## DLAT – Dihydrolipoamide acetyltransferase component of pyruvate dehydrogenase complex, Macaca mulatta [F6ZQ28]

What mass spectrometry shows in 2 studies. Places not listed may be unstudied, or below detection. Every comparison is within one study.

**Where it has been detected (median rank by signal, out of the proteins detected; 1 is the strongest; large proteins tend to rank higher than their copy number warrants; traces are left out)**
- heart	#110 of 3300 (1 study)
- hypothalamus	#180 of 6100 (1 study)
- frontal pole	#240 of 6000 (1 study)
- hippocampus	#230 of 5800 (1 study)
- supramarginal gyrus	#250 of 6200 (1 study)
- superior temporal gyrus	#270 of 6000 (1 study)
- adrenal gland	#390 of 7100 (1 study)
- pituitary gland	#420 of 7200 (1 study)
- kidney	#390 of 5900 (1 study)
- thymus	#530 of 6800 (1 study)
- primary visual cortex	#250 of 1200 (1 study)
- skeletal muscle	#330 of 2000 (1 study)
- fallopian tube	#620 of 6400 (1 study)
- dorsolateral prefrontal cortex	#260 of 1100 (1 study)
- ileocecum	#580 of 5300 (1 study)
- entorhinal cortex	#300 of 1300 (1 study)
- pancreas	#660 of 5300 (1 study)
- thyroid gland	#680 of 5000 (1 study)
- spleen	#780 of 6400 (1 study)
- duodenum	#770 of 5900 (1 study)
- femoral artery	#640 of 3500 (1 study)
- liver	#800 of 4900 (1 study)
- facial skin	#710 of 3400 (1 study)
- ovary	#860 of 4400 (1 study)
- aortic arch	#930 of 4800 (1 study)
- lung	#1100 of 6200 (1 study)
- femoral vein	#900 of 3300 (1 study)
- uterus	#1500 of 4800 (1 study)
- skin of back	#1500 of 5300 (1 study)
- carotid artery	#1700 of 4500 (1 study)